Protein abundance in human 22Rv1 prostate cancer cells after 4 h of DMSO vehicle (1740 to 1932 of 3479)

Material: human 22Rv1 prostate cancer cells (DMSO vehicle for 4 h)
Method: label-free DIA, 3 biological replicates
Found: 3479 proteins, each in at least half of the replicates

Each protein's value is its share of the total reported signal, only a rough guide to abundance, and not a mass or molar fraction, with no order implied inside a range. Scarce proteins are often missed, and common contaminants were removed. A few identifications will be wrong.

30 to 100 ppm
ABHD14B
ABI2
ACACA
ACBD5
ACOT8
ACTR1A
ADAM15
AKAP1
AKR1C3
ALG1
AMFR
ANKHD1
ANLN
AP1B1
APOOL
ARAP1
ARFGAP1
ARFGAP2
ATP6AP1
BCAM
BOLA1
BPHL
BRD4
BTF3L4
CBFB
CC2D1A
CFC1
CISD2
CLIP1
CNOT2
COA3
COG1
COPS2
COPS3
COQ3
CPNE1
CRELD1
CSNK2B
CUL3
CWC27
DBN1
DBT
DCAF7
DCK
DDX18
DDX24
DHCR7
DHX37
DNAJC3
DNAJC9
DPY30
ECI2
ECPAS
EHD1
EIF2B3
EIF3G
EIF3L
ELF1
EMC1
ERCC3
ESRP1
EXOSC9
FAM50A
FDX2
FLOT2
FOXA1
FOXK2
FRG1
GALK1
GAMT
GBE1
GLB1
GLG1
GLYR1
GNAS
GSN
GTSE1
GYG1
HACL1
HMGCS1
IGFBP3
IPO4
IRF2BP2
KDM1A
KPNA6
KTN1
LBR
LEO1
LRRC40
LYPLA2
MAN2B1
MAPK3
MDP1
MEA1
MEMO1
MICOS13
MIPEP
MIX23
MRFAP1
MRPL15
MRPS18B
MRPS21
MRPS23
MRPS31
MYO18A
MYO1D
NAA10
NAA50
NACA
NACC1
NCAPD2
NCBP3
NCOR1
NDRG3
NDUFA10
NDUFA12
NDUFA5
NDUFA7
NDUFA9
NFU1
NFYC
NKRF
NMT1
NUP98
OGFR
PAWR
PDCD6IP
PHF23
PHF3
PIN4
PITRM1
PLEKHA6
POGZ
POLA2
PPAN
PPCS
PPP1R8
PPP2R5E
PPP5C
PRCP
PSMB5
PSME3IP1
RAB6A
RAD21
RBM26
REPIN1
RPE
RPL18A
RPRD2
RUSC1
SACM1L
SCRN1
SEC31A
SH3GLB2
SLC27A4
SMIM20
SPCS3
SPINT1
SRI
SRPRA
SRSF4
SSB
STRN3
STX12
STX8
STXBP1
SYNJ2BP
TAF15
TBC1D4
TBL2
TBL3
TERF2IP
THOP1
TMEM9
TMUB1
TOLLIP
TP53BP1
TPX2
TRIR
TRRAP
TTC4
TYMP
UBE2O
UBL5
WAC
WDR70
WIZ
XPO1
YBX1
ZC3H18
ZFAND1
ZMAT2
ZNF428